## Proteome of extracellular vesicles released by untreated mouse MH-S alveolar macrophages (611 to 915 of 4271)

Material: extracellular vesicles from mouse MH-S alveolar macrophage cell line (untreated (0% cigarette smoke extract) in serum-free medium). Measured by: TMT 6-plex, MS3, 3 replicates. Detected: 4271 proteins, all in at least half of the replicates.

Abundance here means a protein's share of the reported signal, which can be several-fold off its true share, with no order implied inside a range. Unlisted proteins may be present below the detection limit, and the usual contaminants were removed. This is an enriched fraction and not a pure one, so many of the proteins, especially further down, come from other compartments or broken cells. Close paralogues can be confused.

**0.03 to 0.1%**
Abcc4 (ATP-binding cassette, sub-family C (CFTR/MRP), member 4); Abcf1 (ATP-binding cassette, sub-family F (GCN20), member 1); Abcf2 (ATP-binding cassette sub-family F member 2); Acaa1a (3-ketoacyl-CoA thiolase A, peroxisomal): usual location: peroxisome; Acaca (Acetyl-CoA carboxylase 1): usual location: cytoplasm and cytosol; Acin1 (MKIAA0670 protein); Actr1a (Alpha-centractin): usual location: cytoplasm and cytoskeleton; Acy1 (Aminoacylase-1): usual location: cytoplasm; Adgre1 (Adhesion G protein-coupled receptor E1): usual location: cell membrane; Adk (Adenosine kinase): usual location: nucleus and cytoplasm.
Adrm1 (Proteasomal ubiquitin receptor ADRM1): usual location: cytoplasm and nucleus; Ahnak2 (AHNAK nucleoprotein 2); Ahsa1 (Activator of 90 kDa heat shock protein ATPase homolog 1): usual location: cytoplasm and cytosol; Aimp1 (Aminoacyl tRNA synthase complex-interacting multifunctional protein 1); Akr1b8 (Aldose reductase-related protein 2): usual location: cytoplasm; Aldh16a1 (Aldehyde dehydrogenase family 16 member A1); Aldh2 (Aldehyde dehydrogenase 2, mitochondrial, isoform CRA_b); Ankfy1 (Rabankyrin-5): usual location: cytoplasm and endosome membrane; Ano6 (Anoctamin-6): usual location: cell membrane; Anp32a (Acidic leucine-rich nuclear phosphoprotein 32 family member A): usual location: nucleus and cytoplasm.
Ap3b1 (AP-3 complex subunit beta-1): usual location: cytoplasmic vesicle and clathrin-coated vesicle membrane; Apbb1ip (Amyloid beta (A4) protein-binding, family B, member 1 interacting protein); Apeh (Acylamino-acid-releasing enzyme); Api5 (Apoptosis inhibitor 5): usual location: nucleus and cytoplasm; Arfgef2 (Brefeldin A-inhibited guanine nucleotide-exchange protein 2): usual location: cytoplasm and membrane; Arih1 (E3 ubiquitin-protein ligase ARIH1): usual location: cytoplasm and nucleus; Arpc3 (Actin-related protein 2/3 complex subunit 3): usual location: cytoplasm and cytoskeleton; Arpc5 (Actin-related protein 2/3 complex subunit 5); Asrgl1 (Isoaspartyl peptidase/L-asparaginase): usual location: cytoplasm; Atg7 (Uncharacterized protein).
Atxn2l (Ataxin-2-like protein); Bag6 (Large proline-rich protein BAG6): usual location: cytoplasm and cytosol; Bin2 (Bridging integrator 2): usual location: cytoplasm and cell projection; Blmh (Bleomycin hydrolase): usual location: cytoplasm and cytoplasmic granule; Bub3 (Mitotic checkpoint protein BUB3); Cacybp (Calcyclin-binding protein): usual location: nucleus and cytoplasm; Capn1 (Uncharacterized protein); Capza2 (F-actin-capping protein subunit alpha); Ccdc22 (Coiled-coil domain-containing protein 22): usual location: endosome and cytoplasm; Cd2ap (CD2-associated protein).
Cd47 (Leukocyte surface antigen CD47); Cd5 (CD5 antigen); Cd86 (T-lymphocyte activation antigen CD86): usual location: cell membrane; Cd9 (CD9 antigen): usual location: cell membrane and membrane; Cemip2 (Cell surface hyaluronidase): usual location: cell membrane; Chd4 (MKIAA4075 protein); Chmp1a (Charged multivesicular body protein 1a): usual location: cytoplasm and endosome membrane; Chmp2a (Charged multivesicular body protein 2a): usual location: late endosome membrane and cytoplasm; Clasp2 (CLIP-associating protein 2); Cltb (Clathrin light chain).
Cops2 (COP9 signalosome complex subunit 2): usual location: cytoplasm and nucleus; Coro1b (Coronin-1B): usual location: cytoplasm and cytoskeleton; Coro7 (Coronin-7): usual location: Golgi and cytoplasmic vesicle; Cr1l (Complement component receptor 1-like protein): usual location: membrane; Cst3 (Uncharacterized protein); Cul4b (Cullin-4B): usual location: cytoplasm and nucleus; Cycs (Cytochrome c, somatic): usual location: mitochondrion; Cyrib (CYFIP-related Rac1 interactor B): usual location: membrane and mitochondrion; Dbi (Diazepam binding inhibitor); Dctn3 (Dynactin subunit 3): usual location: cytoplasm and cytoskeleton.
Ddx19a (ATP-dependent RNA helicase DDX19A): usual location: cytoplasm and nucleus; Ddx46 (Probable ATP-dependent RNA helicase DDX46): usual location: nucleus and cajal body; Ddx58 (Ddx58 protein); Ddx6 (Probable ATP-dependent RNA helicase DDX6): usual location: cytoplasm and p-body; Dip2b (Disco-interacting protein 2 homolog B): usual location: cell projection and dendrite; Dis3 (Exosome complex exonuclease RRP44): usual location: cytoplasm and nucleus; Dld (Dihydrolipoyl dehydrogenase, mitochondrial): usual location: mitochondrion and nucleus; Dnajc13 (DnaJ heat shock protein family (Hsp40) member C13); Eif1ax (Eukaryotic translation initiation factor 1A, X-chromosomal): usual location: cytoplasm; Eif2s2 (Eukaryotic translation initiation factor 2 subunit 2): usual location: cytoplasm and cytosol.
Eif3f (Eukaryotic translation initiation factor 3 subunit F); Eif3g (Eukaryotic translation initiation factor 3 subunit G): usual location: cytoplasm and nucleus; Eloc (Elongin-C): usual location: nucleus; Esyt1 (Extended synaptotagmin-1): usual location: endoplasmic reticulum and cell membrane; Etfb (Electron transfer flavoprotein subunit beta): usual location: mitochondrion; Fabp3 (Fatty acid-binding protein, heart): usual location: cytoplasm; FAM120A (Constitutive coactivator of PPAR-gamma-like protein 1): usual location: cytoplasm and cell membrane; Farsa (Phenylalanine--tRNA ligase alpha subunit): usual location: cytoplasm; Fcgr1 (High affinity immunoglobulin gamma Fc receptor I): usual location: cell membrane; Fen1 (Flap endonuclease 1).
Fkbp3 (Peptidyl-prolyl cis-trans isomerase FKBP3): usual location: nucleus; Gas7 (Growth arrest-specific protein 7); Gdi1 (Rab GDP dissociation inhibitor alpha): usual location: cytoplasm and Golgi; Glo1 (Lactoylglutathione lyase); Glrx3 (Glutaredoxin-3): usual location: cytoplasm and cytosol; Gm20431 (Predicted gene 20431); Gnb2 (Guanine nucleotide-binding protein G(I)/G(S)/G(T) subunit beta-2); Gpnmb (Uncharacterized protein); Gps1 (COP9 signalosome complex subunit 1); Gsr (Glutathione reductase).
Gstp1 (Glutathione S-transferase P 1): usual location: cytoplasm and mitochondrion; Gusb (Beta-glucuronidase): usual location: lysosome and endoplasmic reticulum; H4c1 (Histone H4): usual location: nucleus and chromosome; Hcls1 (Uncharacterized protein); Hint1 (Adenosine 5'-monophosphoramidase HINT1): usual location: cytoplasm and nucleus; Hist1h1b (Hist1h1b protein); Hmgn2 (High mobility group nucleosomal binding domain 2); Hmox1 (Uncharacterized protein); Hnrnpul2 (Heterogeneous nuclear ribonucleoprotein U-like protein 2): usual location: nucleus; Hprt1 (Hypoxanthine-guanine phosphoribosyltransferase): usual location: cytoplasm.
Idh2 (Isocitrate dehydrogenase [NADP], mitochondrial): usual location: mitochondrion; Ifi44l (Interferon-induced protein 44-like): usual location: cytoplasm; Itga4 (Integrin alpha 4); Itgal (Integrin alpha-L): usual location: cell membrane; Itgb2 (Integrin beta); Kcnab2 (Voltage-gated potassium channel subunit beta-2); Kif11 (Kinesin-like protein KIF11): usual location: cytoplasm and cytoskeleton; Kif23 (Kinesin-like protein KIF23): usual location: nucleus and cytoplasm; Kif3b (Kinesin-like protein); Klc1 (Kinesin light chain 1).
Kntc1 (Kinetochore-associated protein 1): usual location: cytoplasm and nucleus; Lamp1 (Lysosome-associated membrane glycoprotein 1); Lap3 (Cytosol aminopeptidase): usual location: cytoplasm; Lrrc47 (Leucine rich repeat containing 47); Lrrfip1 (Leucine-rich repeat flightless-interacting protein 1): usual location: nucleus and cytoplasm; Lsp1 (Lymphocyte-specific protein 1): usual location: cell membrane; Lta4h (Leukotriene A-4 hydrolase): usual location: cytoplasm; Luc7l2 (Uncharacterized protein); M6pr (Uncharacterized protein); Manf (Armet protein).
Map2k1 (Mitogen activated protein kinase kinase 1); Marcks (80K protein); Mat2a (S-adenosylmethionine synthase); Matr3 (MCG121979, isoform CRA_c); Mcm5 (DNA replication licensing factor MCM5): usual location: nucleus and chromosome; Mpp1 (55 kDa erythrocyte membrane protein): usual location: cell membrane and cell projection; Mtap (S-methyl-5'-thioadenosine phosphorylase): usual location: cytoplasm and nucleus; Mtdh (Protein LYRIC): usual location: endoplasmic reticulum and nucleus; Mtrex (Exosome RNA helicase MTR4): usual location: nucleus and nucleoplasm; Myg1 (MYG1 exonuclease): usual location: nucleus and nucleoplasm.
Myo18a (Unconventional myosin-XVIIIa); Naa50 (N-alpha-acetyltransferase 50): usual location: cytoplasm and nucleus; Nap1l1 (Nucleosome assembly protein 1-like 1); Napa (Alpha-soluble NSF attachment protein): usual location: cell membrane; Nop2 (28S rRNA (cytosine-C(5))-methyltransferase): usual location: nucleus and nucleolus; Npepps (Puromycin-sensitive aminopeptidase): usual location: cytoplasm and cytosol; Nup50 (Nuclear pore complex protein Nup50): usual location: nucleus and nuclear pore complex; Osbp (Oxysterol-binding protein 1): usual location: cytoplasm and cytosol; Ostf1 (Osteoclast-stimulating factor 1): usual location: cytoplasm; Otub1 (Ubiquitin thioesterase OTUB1): usual location: cytoplasm.
Pcbp2 (Poly(rC)-binding protein 2): usual location: nucleus and cytoplasm; Pdap1 (PDGFA associated protein 1); Pdxk (Pyridoxal kinase): usual location: cytoplasm and cytosol; Pfkm (ATP-dependent 6-phosphofructokinase, muscle type): usual location: cytoplasm and cell projection; Phpt1 (14 kDa phosphohistidine phosphatase): usual location: cytoplasm; Pi4ka (Phosphatidylinositol 4-kinase alpha): usual location: cytoplasm and cell membrane; Pitpna (Phosphatidylinositol transfer protein alpha isoform): usual location: cytoplasm and nucleus; Ppm1g (Protein phosphatase 1G): usual location: nucleus and membrane; Ppp2cb (Serine/threonine-protein phosphatase 2A catalytic subunit beta isoform): usual location: cytoplasm and nucleus; Ppp2r2a (Serine/threonine-protein phosphatase 2A 55 kDa regulatory subunit B).
Prdx2 (Peroxiredoxin-2): usual location: cytoplasm; Prdx6 (Peroxiredoxin-6): usual location: cytoplasm and lysosome; Prkar1a (Uncharacterized protein); Prkcd (Protein kinase C delta type): usual location: cytoplasm and perinuclear region; Prkcsh (Protein kinase C substrate 80K-H, isoform CRA_b); Prosc (Pyridoxal phosphate homeostasis protein); Psmb6 (Proteasome subunit beta type-6): usual location: cytoplasm and nucleus; Psmb8 (Proteasome subunit beta type-8): usual location: cytoplasm and nucleus; Psmc5 (Uncharacterized protein); Psmd4 (26S proteasome non-ATPase regulatory subunit 4).
Psmd5 (26S proteasome non-ATPase regulatory subunit 5); Psmd9 (Proteasome (Prosome, macropain) 26S subunit, non-ATPase, 9); Ptpn23 (Tyrosine-protein phosphatase non-receptor type 23): usual location: nucleus and cytoplasm; Ptpra (Receptor-type tyrosine-protein phosphatase alpha); Pycr3 (Pyrroline-5-carboxylate reductase 3): usual location: cytoplasm; Qars1 (Glutamine--tRNA ligase): usual location: cytoplasm and cytosol; Qdpr (Dihydropteridine reductase); Rab10 (RAB10, member RAS oncogene family); Rab11b (MCG22989, isoform CRA_b); Rab1b (RAB1B, member RAS oncogene family, isoform CRA_c).
Rab21 (Ras-related protein Rab-21): usual location: endoplasmic reticulum and Golgi; Rab8b (Ras-related protein Rab-8B): usual location: cell membrane and cytoplasmic vesicle; Rai14 (Ankycorbin): usual location: cytoplasm and cytoskeleton; Ralb (Uncharacterized protein); Raly (RNA-binding protein Raly): usual location: nucleus; Ranbp3 (Ran-binding protein 3): usual location: cytoplasm and nucleus; Rbbp4 (Histone-binding protein RBBP4): usual location: nucleus and chromosome; Rbbp7 (Uncharacterized protein); Rftn1 (Raftlin): usual location: cell membrane and cytoplasm; Rock2 (Rho-associated protein kinase 2): usual location: cytoplasm and cell membrane.
Rpl15 (Ribosomal protein L15); Rpl30 (Large ribosomal subunit protein eL30); Rpl31 (MCG126194, isoform CRA_a); Rpl36 (Large ribosomal subunit protein eL36): usual location: cytoplasm and cytosol; Rpl37a (Rpl37a protein); Rplp1 (Large ribosomal subunit protein P1); Rpn1 (Dolichyl-diphosphooligosaccharide--protein glycosyltransferase subunit 1): usual location: endoplasmic reticulum; Rps14 (Ribosomal protein S14); Rps15a (Small ribosomal subunit protein uS8): usual location: cytoplasm and nucleus; Rps24 (40S ribosomal protein S24).
Rps5 (Small ribosomal subunit protein uS7): usual location: cytoplasm and nucleus; Safb (Scaffold attachment factor B1): usual location: nucleus; Sar1a (GTP-binding protein SAR1a); Sarnp (SAP domain-containing ribonucleoprotein): usual location: nucleus; Sart3 (Spliceosome associated factor 3, U4/U6 recycling protein): usual location: nucleus and nucleoplasm; Scly (Selenocysteine lyase): usual location: cytoplasm and cytosol; Sdha (Succinate dehydrogenase [ubiquinone] flavoprotein subunit, mitochondrial): usual location: mitochondrion; Sec23ip (Sec23 interacting protein); Septin9 (Septin-9): usual location: cytoplasm and cytoskeleton; Sf1 (Splicing factor 1).
Sf3a2 (Sf3a2 protein); Sf3a3 (Splicing factor 3A subunit 3): usual location: nucleus; Sgta (Small glutamine-rich tetratricopeptide repeat-containing protein alpha): usual location: cytoplasm and nucleus; Sh3bgrl (SH3 domain-binding glutamic acid-rich-like protein); Sh3gl1 (SH3-domain GRB2-like 1); Shmt1 (Serine hydroxymethyltransferase); Sirpa (Signal-regulatory protein alpha); Skap2 (Src kinase-associated phosphoprotein 2): usual location: cytoplasm; Slc12a7 (Solute carrier family 12, member 7); Smarca5 (SWI/SNF-related matrix-associated actin-dependent regulator of chromatin subfamily A member 5): usual location: nucleus and chromosome.
Smpdl3b (Acid sphingomyelinase-like phosphodiesterase); Snrnp70 (Small nuclear ribonucleoprotein 70 (U1)); Snx1 (Sorting nexin 1); Snx6 (Sorting nexin-6): usual location: early endosome membrane and cytoplasmic vesicle; Sptbn1 (Spectrin beta chain, non-erythrocytic 1): usual location: cytoplasm and cytoskeleton; Src (Proto-oncogene tyrosine-protein kinase Src): usual location: cell membrane and mitochondrion; Srgap2 (SLIT-ROBO Rho GTPase-activating protein 2): usual location: cell membrane and cell projection; Stx4 (Syntaxin-4): usual location: cell membrane and cell projection; Taok3 (Serine/threonine-protein kinase TAO3): usual location: cytoplasm and cell membrane; Tardbp (MCG16669, isoform CRA_f).
Tbca (Tubulin-specific chaperone A); Tmpo (Lamina-associated polypeptide 2, isoforms alpha/zeta): usual location: nucleus and chromosome; Tnpo1 (Transportin-1): usual location: cytoplasm and nucleus; Tomm34 (Mitochondrial import receptor subunit TOM34): usual location: cytoplasm and mitochondrion; Tpd52l2 (Tumor protein D54); Tpm4 (Tropomyosin alpha-4 chain): usual location: cytoplasm and cytoskeleton; Ttll12 (Tubulin--tyrosine ligase-like protein 12): usual location: cytoplasm and midbody; Tuba1b (Tubulin alpha-1B chain): usual location: cytoplasm and cytoskeleton; Tubb4b (Tubulin beta-4B chain): usual location: cytoplasm and cytoskeleton; Uba6 (Ubiquitin-like modifier-activating enzyme 6).
Ube2k (Huntingtin interacting protein 2, isoform CRA_e); Ube2m (NEDD8-conjugating enzyme Ubc12); Ugp2 (UTP--glucose-1-phosphate uridylyltransferase); Usp4 (Uncharacterized protein); Usp7 (Ubiquitin carboxyl-terminal hydrolase 7); Vbp1 (Prefoldin subunit 3): usual location: cytoplasm and nucleus; Vps29 (Vacuolar protein sorting-associated protein 29): usual location: cytoplasm and membrane; Wasf2 (Actin-binding protein WASF2): usual location: cytoplasm and cytoskeleton; Washc2 (WASH complex subunit 2): usual location: early endosome membrane and cell membrane; Wdhd1 (WD repeat and HMG-box DNA-binding protein 1).
Xrn2 (5'-3' exoribonuclease 2): usual location: nucleus and nucleolus; Zc3hav1 (Zinc finger CCCH-type antiviral protein 1); Zw10 (Centromere/kinetochore protein zw10 homolog): usual location: cytoplasm and endoplasmic reticulum.

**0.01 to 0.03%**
Adam9 (Disintegrin and metalloproteinase domain-containing protein 9); Aldoc (Fructose-bisphosphate aldolase C); Apaf1 (Apoptotic protease-activating factor 1); Apex1 (DNA-(apurinic or apyrimidinic site) lyase); Banf1 (Barrier-to-autointegration factor): usual location: nucleus and chromosome; Bcap31 (B-cell receptor-associated protein 31): usual location: endoplasmic reticulum; Btf3 (Transcription factor BTF3); Cbr1 (Carbonyl reductase 1); Cd82 (Tetraspanin).
Cdc42bpb (Serine/threonine-protein kinase MRCK beta): usual location: cytoplasm and cell membrane; Ciapin1 (Anamorsin); Ddx23 (DEAD (Asp-Glu-Ala-Asp) box polypeptide 23); Dnm1l (Dynamin-1-like protein): usual location: cytoplasm and cytosol; Edil3 (EGF-like repeat and discoidin I-like domain-containing protein 3): usual location: secreted; Erp29 (Endoplasmic reticulum resident protein 29): usual location: endoplasmic reticulum and melanosome; Fcer1g (High affinity immunoglobulin epsilon receptor subunit gamma): usual location: cell membrane; Fcgr2b (Fc receptor, IgG, low affinity IIb); Fus (Uncharacterized protein).
Galk1 (Galactokinase 1); Git2 (ARF GTPase-activating protein GIT2); Gm7324 (Predicted gene 7324); Gnaq (Guanine nucleotide-binding protein G(q) subunit alpha): usual location: cell membrane and Golgi; H2ax (Histone H2AX): usual location: nucleus and chromosome; Hat1 (Histone acetyltransferase type B catalytic subunit): usual location: nucleus and mitochondrion; Hexb (Beta-hexosaminidase subunit beta): usual location: lysosome and cytoplasmic vesicle; Hnrnpll (Heterogeneous nuclear ribonucleoprotein L-like); Hspa14 (Heat shock 70 kDa protein 14): usual location: cytoplasm and cytosol.
Ifi204 (Ifi204); Impa1 (Inositol-1-monophosphatase); Jpt2 (Jupiter microtubule associated homolog 2): usual location: cytoplasm and nucleus; Kif13b (Kinesin family member 13B); Lamp2 (Uncharacterized protein); Lilrb4a (Leukocyte immunoglobulin-like receptor subfamily B member 4A): usual location: cell membrane; Mroh1 (Maestro heat-like repeat-containing protein family member 1): usual location: lysosome; Npc2 (Uncharacterized protein); Nucks1 (Nuclear ubiquitous casein and cyclin-dependent kinase substrate 1): usual location: nucleus and chromosome.
Oga (Protein O-GlcNAcase): usual location: cytoplasm and nucleus; Oxct1 (Succinyl-CoA:3-ketoacid coenzyme A transferase 1, mitochondrial): usual location: mitochondrion; Pdcd5 (Programmed cell death protein 5); Prkcb (Protein kinase C beta type): usual location: cytoplasm and nucleus; Ptges3 (Prostaglandin E synthase 3): usual location: cytoplasm; Ptms (Ptms protein); Rpl11 (Rpl11 protein); Rpl22 (Large ribosomal subunit protein eL22); Rpl23 (Large ribosomal subunit protein uL14): usual location: cytoplasm.
Rps15 (Small ribosomal subunit protein uS19): usual location: cytoplasm; Rps20 (Small ribosomal subunit protein uS10): usual location: cytoplasm; S100a6 (Protein S100-A6): usual location: nucleus and cytoplasm; Scyl1 (N-terminal kinase-like protein); Septin11 (Septin-11): usual location: cytoplasm and cytoskeleton; Snrpd2 (Small nuclear ribonucleoprotein Sm D2): usual location: cytoplasm and cytosol; Spp1 (Osteopontin); Sugt1 (Protein SGT1 homolog): usual location: cytoplasm and nucleus; Supt16 (Suppressor of Ty 16).
Tpm1 (Tropomyosin 1, alpha, isoform CRA_j); Tsn (Translin): usual location: cytoplasm and nucleus; Twf2 (Twinfilin-2): usual location: cytoplasm and cytoskeleton; Ube2n (Ubiquitin-conjugating enzyme E2 N): usual location: nucleus and cytoplasm; Umps (Uridine monophosphate synthetase); Vav1 (Uncharacterized protein); Vps26a (Vacuolar protein sorting-associated protein 26A): usual location: cytoplasm and endosome membrane; Washc5 (WASH complex subunit 5): usual location: cytoplasm and cytosol.